10 kDa heat shock protein, mitochondrial (A0ABI7YC17), Felis catus

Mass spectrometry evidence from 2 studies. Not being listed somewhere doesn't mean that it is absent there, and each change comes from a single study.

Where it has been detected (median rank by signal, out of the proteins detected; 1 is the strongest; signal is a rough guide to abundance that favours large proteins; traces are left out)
renal cortex [#200 of 2600 (1 study)]
renal medulla [#200 of 2400 (1 study)]
brain [#150 of 1300 (1 study)]